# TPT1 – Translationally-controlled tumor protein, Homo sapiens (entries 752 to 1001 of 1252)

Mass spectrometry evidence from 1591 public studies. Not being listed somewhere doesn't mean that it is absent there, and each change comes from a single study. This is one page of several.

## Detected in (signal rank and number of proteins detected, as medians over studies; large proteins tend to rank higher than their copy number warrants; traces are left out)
• KM12L4a cells	#1400 of 5600 (1 study)
• high-grade glioma	#1100 of 3500 (2 studies, 750 to 1500)
• rectal cancer	#1200 of 4000 (1 study)
• pancreatic tumor stroma	#840 of 1900 (1 study)
• olfactory bulb	#1100 of 3000 (2 studies, 770 to 1400)
• ileum	#1200 of 3500 (1 study)
• skeletal muscle organoids	#590 of 920 (1 study)
• IGROV1 cells	#1400 of 5200 (1 study)
• SK-N-BE(2) cells	#1600 of 6600 (2 studies, 1100 to 2100)
• HEK293A cells	#1300 of 4400 (1 study)
• sweat	#600 of 920 (2 studies)
• carotid atherosclerotic plaque	#1100 of 3000 (2 studies, 840 to 1300)
• bile	#900 of 2000 (2 studies, 700 to 1100)
• PeTa cells	#1200 of 3700 (1 study)
• hepatocytes	#1200 of 3500 (7 studies, 800 to 2000)
• SUIT-2.028 cells	#840 of 1700 (1 study)
• kidney	#1100 of 3000 (7 studies, 420 to 1900)
• adrenal gland	#1600 of 6300 (3 studies, 810 to 3200)
• skull	#1500 of 5100 (1 study)
• OMM2.3 cells	#1200 of 3300 (1 study)
• pelvis bone marrow	#1500 of 5500 (1 study)
• myocardium	#1100 of 2800 (1 study)
• endometrium	#1300 of 4000 (1 study)
• prefrontal cortex	#850 of 1600 (3 studies, 290 to 1600)
• skin tumor	#1700 of 6500 (1 study)
• KYSE-270 cells	#1900 of 8300 (1 study)
• proximal tubular epithelial cells	#1700 of 6400 (1 study)
• NIH:OVCAR-3 cells	#1500 of 4900 (1 study)
• terminal ileum	#830 of 1500 (1 study)
• intermediate monocytes	#1400 of 4100 (1 study)
• olfactory mucosa	#1200 of 3300 (1 study)
• fibroblastic foci	#960 of 2000 (2 studies, 740 to 1200)
• heart	#1100 of 2800 (5 studies, 560 to 2100)
• anus	#1100 of 2600 (1 study)
• ovary	#1300 of 3600 (2 studies, 1200 to 1400)
• MKL-1 cells (Homo sapiens with Merkel cell polyomavirus)	#1400 of 3900 (1 study)
• CHME3 cells	#1400 of 3800 (1 study)
• ileal surface epithelium	#720 of 1100 (1 study)
• myospheres	#1100 of 2500 (1 study)
• prostate tumor orthograft (Homo sapiens with Mus musculus)	#1200 of 3000 (1 study)
• macrophages	#1400 of 3600 (2 studies, 620 to 2100)
• colon goblet cells	#1900 of 6800 (1 study)
• meninges	#1200 of 2800 (2 studies, 830 to 1600)
• SW1710 cells	#1200 of 2500 (1 study)
• NCI-H292 cells	#1000 of 2000 (1 study)
• SW480 and SW620 cells	#1400 of 3700 (1 study)
• B cells	#1200 of 2900 (3 studies, 810 to 2400)
• pancreatic cancer cells	#1800 of 6300 (3 studies, 660 to 2000)
• exocrine pancreas parenchyma	#1200 of 2500 (1 study)
• BPH1 cells	#930 of 1600 (1 study)
• glomerulus	#970 of 1700 (4 studies, 330 to 1600)
• thoracic aorta	#2000 of 6800 (1 study)
• giant cell tumor of bone cells	#2000 of 7000 (1 study)
• 3D bone model	#1400 of 3300 (1 study)
• honeycomb cyst airway	#1400 of 3500 (1 study)
• NUGC-4 cells	#1200 of 2300 (1 study)
• blood	#1100 of 2200 (2 studies, 350 to 1900)
• patient-derived tumoroids	#2000 of 6600 (1 study)
• RD cells (Homo sapiens with Enterovirus A71)	#1300 of 2600 (1 study)
• skull bone marrow	#1600 of 4300 (1 study)
• urine	#1200 of 2500 (2 studies, 760 to 1700)
• mature scar	#950 of 1400 (1 study)
• temporal cortex	#1800 of 4800 (2 studies, 1500 to 2000)
• drain fluid	#970 of 1500 (1 study)
• epidermal keratinocytes	#1400 of 2900 (3 studies, 190 to 1600)
• pheochromocytoma cells	#1600 of 3600 (1 study)
• colorectal adenoma	#1900 of 5200 (2 studies, 1600 to 2200)
• stem cell-derived cerebral organoids	#2000 of 5600 (1 study)
• colon mucosa	#1600 of 3700 (4 studies, 870 to 1700)
• lung alveoli	#1200 of 1700 (1 study)
• OVSAHO cells	#2000 of 5000 (1 study)
• CaOV3 cells	#2000 of 5000 (1 study)
• tumor	#2300 of 6200 (1 study)
• diffuse intrinsic pontine glioma cells	#1500 of 2600 (1 study)
• vertebra bone marrow	#2100 of 5400 (1 study)
• N/TERT-1 keratinocytes	#2400 of 6900 (1 study)
• adrenal medulla	#1400 of 2400 (1 study)
• peripheral blood mononuclear cells	#2200 of 5900 (5 studies, 320 to 3100)
• trigeminal ganglion	#1400 of 2300 (1 study)
• epithelium overlying fibroblastic foci	#1500 of 2500 (1 study)
• HFF cells infected with parasites (Toxoplasma gondii with Homo sapiens)	#1900 of 4000 (1 study)
• ventricular zone	#1500 of 2600 (1 study)
• HLE-B3 cells	#2100 of 4600 (1 study)
• chronic lymphocytic leukemia cells	#1900 of 4000 (2 studies, 1300 to 2600)
• transplanted colon organoids	#2100 of 4700 (1 study)
• osteosarcoma cells	#2600 of 7100 (1 study)
• iris	#1700 of 2800 (1 study)
• ReN-derived astrocytes	#1600 of 2300 (1 study)
• skin mast cells	#1800 of 2900 (1 study)
• intracellular in epithelial cells (Pseudomonas aeruginosa with Homo sapiens)	#2200 of 4200 (1 study)
• occipital artery	#2200 of 4200 (1 study)
• LNCaP AI cells	#2800 of 6700 (1 study)
• temporal artery	#2300 of 4200 (1 study)
• hematopoietic stem cells	#2100 of 3500 (1 study)
• MCF7-TR cells	#2000 of 3100 (1 study)
• Purkinje cells	#2200 of 3400 (1 study)
• SCC13 cells	#2800 of 4400 (1 study)
• iPSC-derived cardioids	#3100 of 4600 (1 study)
• Flp-In T-REx 293 cells	#4200 of 8300 (1 study)
• D283 Med cells	#5000 of 9600 (1 study)

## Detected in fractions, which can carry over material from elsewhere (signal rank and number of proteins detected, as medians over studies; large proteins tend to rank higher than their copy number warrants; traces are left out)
• IMR-90 cells, soluble fraction	#5 of 7100 (1 study)
• apoptotic bodies, extracellular vesicles	#21 of 2200 (1 study)
• BEAS-2B cells, nucleus	#39 of 3600 (1 study)
• PANC-1 cells, culture medium	#80 of 2800 (1 study)
• pancreatic ductal adenocarcinoma cells, secretome	#87 of 3100 (1 study)
• SW480 cells, culture medium	#120 of 5100 (1 study)
• BEAS-2B cells, cytoplasm	#110 of 3800 (1 study)
• BxPC-3 cells, culture medium	#91 of 2600 (1 study)
• fibroblasts, cytosol	#150 of 6100 (1 study)
• HL-60 cells, nucleus	#86 of 1900 (1 study)
• OE21 cells, culture medium	#76 of 1200 (1 study)
• MIA PaCa-2 cells, culture medium	#110 of 2600 (2 studies)
• MDA-MB-231 cells, cytosol	#140 of 4200 (1 study)
• fibroblasts, cytosol (Homo sapiens with Murine respirovirus)	#180 of 5900 (1 study)
• pancreatic stellate cells, culture medium	#100 of 2100 (1 study)
• U937 cells, culture medium	#110 of 2100 (1 study)
• iPSC-derived astrocytes, culture medium	#140 of 3100 (1 study)
• KG-1a cells, SMA-resistant membranes	#130 of 2700 (1 study)
• HEK293F cells, sucrose cushion pellet	#120 of 2000 (1 study)
• breast cancer cell lines, culture medium	#100 of 1500 (1 study)
• cancer-associated myofibroblasts, culture medium	#93 of 1000 (1 study)
• HCT116 cells, culture medium	#140 of 2500 (1 study)
• 16HBE14o- cells, microvesicles	#180 of 3800 (1 study)
• adipose-derived mesenchymal stromal cells, culture medium	#180 of 3700 (2 studies, 160 to 200)
• Man-13 embryonic stem cells, culture medium	#150 of 2300 (1 study)
• HIPEC cells, extracellular vesicles (Homo sapiens with Human betaherpesvirus 5)	#150 of 2300 (1 study)
• HEK293F cells, microsomes	#190 of 3500 (1 study)
• HS-5 cells, culture medium	#140 of 1900 (1 study)
• HepaRG cells, culture medium	#81 of 640 (1 study)
• HIPEC cells, extracellular vesicles	#150 of 2200 (1 study)
• MIA PaCa-2 cells, soluble fraction	#140 of 2000 (1 study)
• 16HBE14o- cells, microvesicles (Homo sapiens with Mycobacteroides abscessus)	#220 of 4500 (1 study)
• MEG-01 cells, secretome	#160 of 2300 (1 study)
• seminal plasma, extracellular vesicles	#160 of 2200 (1 study)
• THP-1 cells, culture medium	#150 of 2000 (1 study)
• HEK293 cells, cytosol	#200 of 3500 (1 study)
• Caco-2 cells, culture medium	#160 of 2000 (1 study)
• engineered vascular tissue, soluble extract	#340 of 8100 (1 study)
• HEK293F cells, cytosol	#210 of 2900 (1 study)
• MDA-MB-231 cells, membranes	#260 of 4300 (1 study)
• LS1034 cells, culture medium	#300 of 5700 (1 study)
• Jurkat cells, extracellular vesicles	#270 of 4600 (1 study)
• MCF-7 cells, culture medium	#100 of 580 (1 study)
• LN-18 cells, culture medium	#99 of 510 (1 study)
• lung, soluble fraction	#210 of 2300 (1 study)
• dental pulp stem cells, culture medium	#210 of 2300 (1 study)
• T98G cells, culture medium	#96 of 450 (1 study)
• MDA-MB-231 cells, extracellular vesicles	#210 of 2000 (3 studies, 130 to 330)
• stomach, ultrafiltrate below 10 kDa	#190 of 1700 (1 study)
• glioblastoma cells, culture medium	#220 of 2300 (2 studies, 140 to 310)
• 3D bone model, culture medium	#220 of 2300 (1 study)
• brain microvascular endothelial cells, culture medium	#190 of 1700 (1 study)
• HBEC34-KT cells, culture medium	#180 of 1400 (1 study)
• HUVEC, culture medium	#270 of 3100 (1 study)
• fetal cortex cerebroids, cellular CHAPS-soluble fraction	#260 of 2700 (1 study)
• monocyte-derived macrophages, culture medium	#150 of 930 (1 study)
• RKO cells, culture medium	#230 of 2200 (1 study)
• stem cells from human exfoliated deciduous teeth, culture medium	#230 of 2100 (1 study)
• ASC52telo cells, extracellular vesicles	#310 of 3700 (1 study)
• umbilical vein endothelial cells, mitochondria (Homo sapiens with Acinetobacter baumannii)	#260 of 2600 (1 study)
• MDA-MB-231 cells, culture medium	#260 of 2300 (4 studies, 150 to 550)
• salivary pellicle, pellicle	#110 of 450 (1 study)
• fibroblasts, mitochondria-enriched membranes	#300 of 3100 (1 study)
• NB-EBC1 cells, plasma membrane	#380 of 5000 (1 study)
• pancreatic cancer cells, culture medium	#200 of 1300 (1 study)
• trophectoderm stem cells, extracellular vesicles	#270 of 2300 (1 study)
• neuroblastoma tumoroids, culture medium	#200 of 1200 (1 study)
• induced pluripotent stem cells, culture medium	#230 of 1600 (1 study)
• BLaER1 cells, chromatin	#400 of 4800 (1 study)
• bone marrow mesenchymal stromal cells, culture medium	#260 of 1900 (1 study)
• fibroblasts, organelles (Homo sapiens with Murine respirovirus)	#490 of 6700 (1 study)
• fibroblasts, nucleus	#490 of 6600 (1 study)
• fibroblasts, nucleus (Homo sapiens with Murine respirovirus)	#490 of 6600 (1 study)
• keratinocytes, culture medium	#240 of 1600 (1 study)
• HaCaT cells, culture medium	#190 of 980 (2 studies, 88 to 300)
• NBL-S cells, plasma membrane	#440 of 4800 (1 study)
• iPSC-derived astrocytes, extracellular vesicles	#380 of 3600 (1 study)
• pancreatic cancer cell lines, culture medium	#350 of 2900 (2 studies, 310 to 380)
• nasal epithelial cells, mucus	#400 of 4000 (1 study)
• iPSC-derived cardiomyocytes, culture medium	#250 of 1500 (1 study)
• MOLM-14 cells, extracellular vesicles	#340 of 2800 (1 study)
• PANC-1 cells, extracellular vesicles	#330 of 2500 (1 study)
• HEK293T cells, extracellular vesicles	#430 of 4200 (1 study)
• colorectal cancer organoids, culture medium	#420 of 3700 (1 study)
• DOK cells, migrasomes	#330 of 2300 (1 study)
• fibroblasts, organelles	#560 of 6700 (1 study)
• HEK293F cells, cytoplasm	#530 of 5700 (1 study)
• bronchial epithelial cells, mucus	#440 of 4000 (1 study)
• HCT116 cells, cytoplasm	#390 of 3000 (2 studies, 320 to 460)
• RL95-2 cells, extracellular vesicles	#270 of 1400 (1 study)
• BJ fibroblasts, protein aggregates	#280 of 1500 (1 study)
• C-33 A cells, cytoplasm	#350 of 2300 (1 study)
• HUVEC, extracellular vesicles (Homo sapiens with Zika virus)	#190 of 660 (1 study)
• fibroblasts, culture medium	#270 of 1300 (1 study)
• HEK293T cells, culture medium	#300 of 1600 (1 study)
• THP-1 macrophages, culture medium	#270 of 1200 (3 studies, 75 to 330)
• SH-SY5Y cells, plasma membrane	#530 of 4600 (1 study)
• HCT116 cells, nucleus	#500 of 4100 (2 studies, 330 to 660)
• iPSC-derived astrocytes, extracellular vesicles (Homo sapiens with JC polyomavirus)	#470 of 3600 (1 study)
• pancreatic cancer stem cells, culture medium	#290 of 1400 (1 study)
• HCT116 cells, membranes	#480 of 3800 (1 study)
• KE-37 cells, centrosomes	#440 of 3000 (1 study)
• frontal cortex, aggregate-depleted supernatant	#310 of 1500 (1 study)
• tumoroids, culture medium	#220 of 760 (1 study)
• NGP cells, plasma membrane	#600 of 5500 (1 study)
• cardiac progenitor cells, extracellular vesicles	#300 of 1300 (1 study)
• engineered vascular tissue, ECM-enriched extract (guanidine)	#740 of 7800 (1 study)
• white matter, extracellular vesicles	#500 of 3500 (1 study)
• HAP1 cells, mitochondria	#450 of 2700 (1 study)
• HEK293T cells, microsomes	#690 of 6400 (1 study)
• JEG-3 cells, extracellular vesicles (Homo sapiens with Zika virus)	#350 of 1600 (1 study)
• lung cancer cell lines, culture medium	#560 of 4100 (1 study)
• foreskin fibroblasts, cytoplasm	#680 of 5900 (1 study)
• SiHa cells, cytoplasm	#410 of 2200 (1 study)
• MCF10A cells, extracellular vesicles	#400 of 2100 (1 study)
• colorectal cancer cell lines, culture medium	#570 of 4100 (1 study)
• mesenchymal stem cells, culture medium	#280 of 950 (1 study)
• ascites, extracellular vesicles	#500 of 2900 (1 study)
• angular gyrus, sarkosyl-insoluble fraction	#600 of 4000 (1 study)
• RPE1 cells, DNA-protein cross-links	#440 of 2200 (1 study)
• cancer-associated fibroblasts, culture medium	#630 of 4100 (1 study)
• LAPC-4 cells, extracellular vesicles	#750 of 5600 (1 study)
• U2OS cells, mitochondrial membranes	#600 of 3600 (1 study)
• adipocytes, culture medium	#400 of 1600 (1 study)
• kidney organoids, cellular fraction	#640 of 4100 (1 study)
• aorta, whole extract	#450 of 2000 (1 study)
• 16HBE14o- cells, extracellular vesicles	#350 of 1200 (1 study)
• PC-3 cells, membranes	#710 of 4600 (1 study)
• U2OS cells, microtubule-enriched residue	#570 of 2800 (1 study)
• MIA PaCa-2 cells, membranes	#510 of 2300 (1 study)
• U2OS cells, mitochondria-enriched membranes	#680 of 3900 (1 study)
• HUVEC, extracellular matrix deposit	#460 of 1700 (1 study)
• platelets, secretome	#480 of 1900 (1 study)
• JEG-3 cells, extracellular vesicles	#450 of 1600 (1 study)
• HEK293 cells, nucleoplasm	#680 of 3700 (2 studies, 620 to 740)
• SK-N-AS cells, plasma membrane	#750 of 4400 (1 study)
• Jurkat cells, SMA-resistant membranes	#440 of 1500 (1 study)
• neutrophils, cytosol	#450 of 1500 (1 study)
• MDA-MB-231 cells, sheddome supernatant	#520 of 2100 (1 study)
• pancreatic cancer cell lines, cell surface	#690 of 3600 (1 study)
• naive pluripotent stem cells, chromatin	#870 of 5600 (1 study)
• urine, extracellular vesicles	#560 of 2300 (2 studies, 340 to 780)
• KBM-7 cells, chromatin	#670 of 3200 (1 study)
• ARPE-19 cells, extracellular vesicles	#490 of 1700 (1 study)
• NLF cells, plasma membrane	#800 of 4300 (1 study)
• WI-26 fibroblasts, culture medium	#540 of 2000 (1 study)
• MCF-7 cells, extracellular vesicles	#540 of 2000 (1 study)
• kidney organoids, extracellular matrix	#720 of 3500 (1 study)
• K562 cells, lysosomal insoluble fraction	#730 of 3600 (1 study)
• L363 cells, cell surface	#660 of 3000 (1 study)